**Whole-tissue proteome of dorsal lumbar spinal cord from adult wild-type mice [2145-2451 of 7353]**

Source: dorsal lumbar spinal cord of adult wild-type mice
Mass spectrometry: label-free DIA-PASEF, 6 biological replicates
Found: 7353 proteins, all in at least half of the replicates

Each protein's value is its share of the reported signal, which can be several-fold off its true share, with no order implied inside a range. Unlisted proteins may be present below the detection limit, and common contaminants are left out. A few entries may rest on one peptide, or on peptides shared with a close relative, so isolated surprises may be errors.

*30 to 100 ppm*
Abcb8 (Mitochondrial potassium channel ATP-binding subunit); Abcb9 (ABC-type oligopeptide transporter ABCB9); Abhd11 (sn-1-specific diacylglycerol lipase ABHD11); Acss2 (Acetyl-coenzyme A synthetase, cytoplasmic); Acy3 (N-acyl-aromatic-L-amino acid amidohydrolase (carboxylate-forming)); Adam11 (Disintegrin and metalloproteinase domain-containing protein 11); Adcy8 (Adenylate cyclase type 8); Adprh (ADP-ribosylhydrolase ARH1); Agap2 (Arf-GAP with GTPase, ANK repeat and PH domain-containing protein 2); Agpat4 (1-acyl-sn-glycerol-3-phosphate acyltransferase delta); Agpat5 (1-acyl-sn-glycerol-3-phosphate acyltransferase epsilon).
Aimp1 (Aminoacyl tRNA synthase complex-interacting multifunctional protein 1); Aip (AH receptor-interacting protein); Akap7; Akap8 (A-kinase anchor protein 8); Akr1b8 (Aldose reductase-related protein 2); Aldh18a1 (Delta-1-pyrroline-5-carboxylate synthase); Aldh1b1 (Aldehyde dehydrogenase X, mitochondrial); Alkbh3 (Alpha-ketoglutarate-dependent dioxygenase alkB homolog 3); Ankrd17 (Ankyrin repeat domain-containing protein 17); Aox1 (Aldehyde oxidase 1); Ap3m2 (AP-3 complex subunit mu-2).
Ap3s2 (AP-3 complex subunit sigma-2); Apex1 (DNA repair nuclease/redox regulator APEX1); Arfgef2 (Brefeldin A-inhibited guanine nucleotide-exchange protein 2); Arhgap44 (Rho GTPase-activating protein 44); Arhgap5 (Rho GTPase-activating protein 5); Arhgef1 (Rho guanine nucleotide exchange factor 1); Arhgef7 (Rho guanine nucleotide exchange factor 7); Arpc1b (Actin-related protein 2/3 complex subunit 1B); Atad3; Atcay (Caytaxin); Atg4b (Cysteine protease ATG4B).
Atox1 (Copper transport protein ATOX1); Atp9a (Probable phospholipid-transporting ATPase IIA); Bcs1l (Mitochondrial chaperone BCS1); Btf3l4 (Transcription factor BTF3 homolog 4); C1qb (Complement C1q subcomponent subunit B); C3 (Complement C3); Cadps2 (Calcium-dependent secretion activator 2); Cav1 (Caveolin-1); Cbx1 (Chromobox protein homolog 1); Ccdc127 (Coiled-coil domain-containing protein 127); Ccny (Cyclin-Y).
Cd38 (ADP-ribosyl cyclase/cyclic ADP-ribose hydrolase 1); Cdv3 (Protein CDV3); Cfap36 (Cilia- and flagella-associated protein 36); Chmp5 (Charged multivesicular body protein 5); Chtop (Chromatin target of PRMT1 protein); Cit (Citron Rho-interacting kinase); Ckap4 (Cytoskeleton-associated protein 4); Clvs1/Clvs2 (Clavesin-1); Comt (Catechol O-methyltransferase); Coq5 (2-methoxy-6-polyprenyl-1,4-benzoquinol methylase, mitochondrial); Coro2b (Coronin-2B).
Coro6 (Coronin-6); Cox7a2l; Cpped1 (Serine/threonine-protein phosphatase CPPED1); Cpt1a (Carnitine O-palmitoyltransferase 1, liver isoform); Crabp1 (Cellular retinoic acid-binding protein 1); Crppa (D-ribitol-5-phosphate cytidylyltransferase); Csnk1d/Csnk1e (Casein kinase I isoform delta); Ctnnd2 (Catenin delta-2); Dcaf7 (DDB1- and CUL4-associated factor 7); Dhcr7 (7-dehydrocholesterol reductase); Dhrs7b (Dehydrogenase/reductase SDR family member 7B).
Dhx15 (ATP-dependent RNA helicase DHX15); Dmac2l (ATP synthase subunit s, mitochondrial); Dnaja3 (DnaJ homolog subfamily A member 3, mitochondrial); Dnajb7 (DnaJ homolog subfamily B member 7); Dock9 (Dedicator of cytokinesis protein 9); Dpp9 (Dipeptidyl peptidase 9); Drg2 (Developmentally-regulated GTP-binding protein 2); Dtna (Dystrobrevin alpha); Efr3a (Protein EFR3 homolog A); Ehd4 (EH domain-containing protein 4); Eif1/Eif1b (Eukaryotic translation initiation factor 1).
Eif2s2 (Eukaryotic translation initiation factor 2 subunit 2); Eif3b (Eukaryotic translation initiation factor 3 subunit B); Eif3d (Eukaryotic translation initiation factor 3 subunit D); Eif3f (Eukaryotic translation initiation factor 3 subunit F); Eif3h (Eukaryotic translation initiation factor 3 subunit H); Eif4e (Eukaryotic translation initiation factor 4E); Emc1 (ER membrane protein complex subunit 1); Emc3 (ER membrane protein complex subunit 3); Eps15l1 (Epidermal growth factor receptor substrate 15-like 1); Eva1a (Protein eva-1 homolog A); Exoc4 (Exocyst complex component 4).
Fam120b (Constitutive coactivator of peroxisome proliferator-activated receptor gamma); Fam234a (Protein FAM234A); Farsa (Phenylalanine--tRNA ligase alpha subunit); Fbl (rRNA 2'-O-methyltransferase fibrillarin); Fgb (Fibrinogen beta chain); Fgf12 (Fibroblast growth factor 12); Fntb (Protein farnesyltransferase subunit beta); Frmd5 (FERM domain-containing protein 5); Gabbr2 (Gamma-aminobutyric acid type B receptor subunit 2); Gabra3 (Gamma-aminobutyric acid receptor subunit alpha-3); Gak (Cyclin-G-associated kinase).
Gatd1 (Glutamine amidotransferase-like class 1 domain-containing protein 1); Gcdh (Glutaryl-CoA dehydrogenase, mitochondrial); Gda (Guanine deaminase); Gfus (GDP-L-fucose synthase); Glg1 (Golgi apparatus protein 1); Glrx5 (Glutaredoxin-related protein 5, mitochondrial); Golga7 (Golgin subfamily A member 7); Grk2 (Beta-adrenergic receptor kinase 1); Grm5 (Metabotropic glutamate receptor 5); Hdac1/Hdac2 (Histone deacetylase 1); Hebp2 (Heme-binding protein 2).
Hectd1 (E3 ubiquitin-protein ligase HECTD1); Homer1 (Homer protein homolog 1); Hsbp1 (Heat shock factor-binding protein 1); Ide (Insulin-degrading enzyme); Ier5 (Immediate early response gene 5 protein); Inpp4a (Inositol polyphosphate-4-phosphatase type I A); Inpp5a (Inositol polyphosphate-5-phosphatase A); Itgav (Integrin alpha-V); Itgb1 (Integrin beta-1); Katnal1 (Katanin p60 ATPase-containing subunit A-like 1); Lama2 (Laminin subunit alpha-2).
Ldah (Lipid droplet-associated hydrolase); Limk1 (LIM domain kinase 1); Lman2 (Vesicular integral-membrane protein VIP36); Luzp1 (Leucine zipper protein 1); Lynx1 (Ly-6/neurotoxin-like protein 1); Lztfl1 (Leucine zipper transcription factor-like protein 1); Macroh2a2 (Core histone macro-H2A.2); Madd (MAP kinase-activating death domain protein); Map1s (Microtubule-associated protein 1S); Map2k6 (Dual specificity mitogen-activated protein kinase kinase 6); Marchf5 (E3 ubiquitin-protein ligase MARCHF5).
Mcee (Methylmalonyl-CoA epimerase, mitochondrial); Mecr (Enoyl-[acyl-carrier-protein] reductase, mitochondrial); Mff (Mitochondrial fission factor); Mical3 ([F-actin]-monooxygenase MICAL3); Micu3 (Calcium uptake protein 3, mitochondrial); Mmab (Corrinoid adenosyltransferase MMAB); Mri1 (Methylthioribose-1-phosphate isomerase); Mrpl18 (Large ribosomal subunit protein uL18m); Mrpl40 (Large ribosomal subunit protein mL40); Mrpl45 (Large ribosomal subunit protein mL45); Msrb2 (Methionine-R-sulfoxide reductase B2, mitochondrial).
Mtnd2; Mtor (Serine/threonine-protein kinase mTOR); Mylpf; Nbea (Neurobeachin); Nedd8 (Ubiquitin-like protein NEDD8); Nfu1 (NFU1 iron-sulfur cluster scaffold homolog, mitochondrial); Nlgn3 (Neuroligin-3); Nosip (Nitric oxide synthase-interacting protein); Nrip2 (Nuclear receptor-interacting protein 2); Nrxn1; Nsdhl (Sterol-4-alpha-carboxylate 3-dehydrogenase, decarboxylating).
Nt5c2 (Cytosolic purine 5'-nucleotidase); Nt5c3a (Cytosolic 5'-nucleotidase 3A); Nt5c3b (7-methylguanosine phosphate-specific 5'-nucleotidase); Ntrk2 (BDNF/NT-3 growth factors receptor); Nudt10/Nudt11 (Diphosphoinositol polyphosphate phosphohydrolase 3-alpha); Nudt21 (Cleavage and polyadenylation specificity factor subunit 5); Nudt4 (Diphosphoinositol polyphosphate phosphohydrolase 2); Nup155 (Nuclear pore complex protein Nup155); Nup93 (Nuclear pore complex protein Nup93); Oga (Protein O-GlcNAcase); Ogt (UDP-N-acetylglucosamine--peptide N-acetylglucosaminyltransferase 110 kDa subunit).
Osbp (Oxysterol-binding protein 1); Pacs2 (Phosphofurin acidic cluster sorting protein 2); Paf1 (RNA polymerase II-associated factor 1 homolog); Pars2 (Probable proline--tRNA ligase, mitochondrial); Pck2 (Phosphoenolpyruvate carboxykinase [GTP], mitochondrial); Pde6d (Retinal rod rhodopsin-sensitive cGMP 3',5'-cyclic phosphodiesterase subunit delta); Pdp1 ([Pyruvate dehydrogenase [acetyl-transferring]]-phosphatase 1, mitochondrial); Pef1 (Peflin); Pfdn1 (Prefoldin subunit 1); Pgam5 (Serine/threonine-protein phosphatase PGAM5, mitochondrial); Pgs1 (CDP-diacylglycerol--glycerol-3-phosphate 3-phosphatidyltransferase, mitochondrial).
Pik3r4 (Phosphoinositide 3-kinase regulatory subunit 4); Pithd1 (PITH domain-containing protein 1); Pitrm1 (Presequence protease, mitochondrial); Plaa (Phospholipase A-2-activating protein); Pnpla8 (Calcium-independent phospholipase A2-gamma); Pnpt1 (Polyribonucleotide nucleotidyltransferase 1, mitochondrial); Ppil1 (Peptidyl-prolyl cis-trans isomerase-like 1); Ppm1f (Protein phosphatase 1F); Ppm1k (Protein phosphatase Mn(2+)-dependent 1K); Preb (Guanine nucleotide-exchange factor SEC12); Prkacb (cAMP-dependent protein kinase catalytic subunit beta).
Prkar1b (cAMP-dependent protein kinase type I-beta regulatory subunit); Prpf19 (Pre-mRNA-processing factor 19); Prpf38b (Pre-mRNA-splicing factor 38B); Prpsap1 (Phosphoribosyl pyrophosphate synthase-associated protein 1); Psd3 (PH and SEC7 domain-containing protein 3); Psmd7 (26S proteasome non-ATPase regulatory subunit 7); Ptms (Parathymosin); Ptp4a1/Ptp4a2 (Protein tyrosine phosphatase type IVA 1); Ptpra (Receptor-type tyrosine-protein phosphatase alpha); Ptprn (Receptor-type tyrosine-protein phosphatase-like N); Puf60 (Poly(U)-binding-splicing factor PUF60).
Pycr1/Pycr2 (Pyrroline-5-carboxylate reductase 1, mitochondrial); Pzp (Pregnancy zone protein); Rab11fip5 (Rab11 family-interacting protein 5); Rab3gap1 (Rab3 GTPase-activating protein catalytic subunit); Rangap1 (Ran GTPase-activating protein 1); Rap2b (Ras-related protein Rap-2b); Rapgef4 (Rap guanine nucleotide exchange factor 4); Rbbp4/Rbbp7 (Histone-binding protein RBBP4); Rbck1 (RanBP-type and C3HC4-type zinc finger-containing protein 1); Rbfox1/Rbfox2/Rbfox3 (RNA binding protein fox-1 homolog 1); Rbm3 (RNA-binding protein 3).
Rbm4 (RNA-binding protein 4); Rem2 (GTP-binding protein REM 2); Rmdn1 (Regulator of microtubule dynamics protein 1); Rnmt (mRNA cap guanine-N(7) methyltransferase); Rnps1 (RNA-binding protein with serine-rich domain 1); Rock1/Rock2 (Rho-associated protein kinase 1); Rpl36a (Large ribosomal subunit protein eL42); Rps15 (Small ribosomal subunit protein uS19); Rps17 (Small ribosomal subunit protein eS17); Rps27l (Small ribosomal subunit protein eS27-like); Rps29 (Small ribosomal subunit protein uS14).
Rps6ka1 (Ribosomal protein S6 kinase alpha-1); Rps6ka2 (Ribosomal protein S6 kinase alpha-2); Rragc (Ras-related GTP-binding protein C); Rras2 (Ras-related protein R-Ras2); Rwdd1 (RWD domain-containing protein 1); S100a13 (Protein S100-A13); Sae1 (SUMO-activating enzyme subunit 1); Sbds (Ribosome maturation protein SBDS); Sbf1 (Myotubularin-related protein 5); Scn1a (Sodium channel protein type 1 subunit alpha); Scn2a (Sodium channel protein type 2 subunit alpha).
Scn2b (Sodium channel regulatory subunit beta-2); Sec23a (Protein transport protein Sec23A); Seh1l (Nucleoporin SEH1); Sez6l2 (Seizure 6-like protein 2); Sh3bgrl2 (SH3 domain-binding glutamic acid-rich-like protein 2); Sh3gl3 (Endophilin-A3); Sh3pxd2a (SH3 and PX domain-containing protein 2A); Shmt2 (Serine hydroxymethyltransferase, mitochondrial); Shoc2 (Leucine-rich repeat protein SHOC-2); Shroom2 (Protein Shroom2); Slc13a3 (Na(+)/dicarboxylate cotransporter 3).
Slc22a4 (Solute carrier family 22 member 4); Smg1 (Serine/threonine-protein kinase SMG1); Smim12 (Small integral membrane protein 12); Snw1 (SNW domain-containing protein 1); Snx4 (Sorting nexin-4); Spart (Spartin); Spcs1 (Signal peptidase complex subunit 1); Srsf6 (Serine/arginine-rich splicing factor 6); Srsf9 (Serine/arginine-rich splicing factor 9); Ssr1 (Translocon-associated protein subunit alpha); Ssr4 (Translocon-associated protein subunit delta).
Stx18 (Syntaxin-18); Stx4 (Syntaxin-4); Surf4 (Surfeit locus protein 4); Tbc1d10b (TBC1 domain family member 10B); Tcp11l1 (T-complex protein 11-like protein 1); Thsd7a (Thrombospondin type-1 domain-containing protein 7A); Tjp1 (Tight junction protein 1); Tmed2 (Transmembrane emp24 domain-containing protein 2); Tmed4 (Transmembrane emp24 domain-containing protein 4); Tmem163 (Transmembrane protein 163); Tmem214 (Transmembrane protein 214).
Tmem9/Tmem9b (Proton-transporting V-type ATPase complex assembly regulator TMEM9); Tmx1 (Thioredoxin-related transmembrane protein 1); Tnpo1 (Transportin-1); Tom1 (Target of Myb1 membrane trafficking protein); Tpp1 (Tripeptidyl-peptidase 1); Tra2b (Transformer-2 protein homolog beta); Trappc4 (Trafficking protein particle complex subunit 4); Trappc5 (Trafficking protein particle complex subunit 5); Tsg101 (Tumor susceptibility gene 101 protein); Tsnax (Translin-associated protein X); Tspan9 (Tetraspanin-9).
Ttc7b (Tetratricopeptide repeat protein 7B); Ttc9 (Tetratricopeptide repeat protein 9A); Ttn (Titin); Txn2 (Thioredoxin, mitochondrial); Txndc12 (Thioredoxin domain-containing protein 12); Txnrd2 (Thioredoxin reductase 2, mitochondrial); U2af2 (Splicing factor U2AF 65 kDa subunit); Uba2 (SUMO-activating enzyme subunit 2); Uba3 (NEDD8-activating enzyme E1 catalytic subunit); Uba6 (Ubiquitin-like modifier-activating enzyme 6); Ube2i (SUMO-conjugating enzyme UBC9).
Ube2k (Ubiquitin-conjugating enzyme E2 K); Ubl3 (Ubiquitin-like protein 3); Ubqln1/Ubqln2 (Ubiquilin-1); Ubxn6 (UBX domain-containing protein 6); Uggt1 (UDP-glucose:glycoprotein glucosyltransferase 1); Usp25 (Ubiquitin carboxyl-terminal hydrolase 25); Vamp4 (Vesicle-associated membrane protein 4); Vasp (Vasodilator-stimulated phosphoprotein); Vps18 (Vacuolar protein sorting-associated protein 18 homolog); Vps25 (Vacuolar protein-sorting-associated protein 25); Vps33a (Vacuolar protein sorting-associated protein 33A).
Vps33b (Vacuolar protein sorting-associated protein 33B); Vps53 (Vacuolar protein sorting-associated protein 53 homolog); Vti1b (Vesicle transport through interaction with t-SNAREs homolog 1B); Wdfy1 (WD repeat and FYVE domain-containing protein 1); Wdfy3 (WD repeat and FYVE domain-containing protein 3); Wdr47 (WD repeat-containing protein 47); Wipi2 (WD repeat domain phosphoinositide-interacting protein 2); Ythdf1/Ythdf2/Ythdf3 (YTH domain-containing family protein 1); Zeb2 (Zinc finger E-box-binding homeobox 2); Zfpl1 (Zinc finger protein-like 1).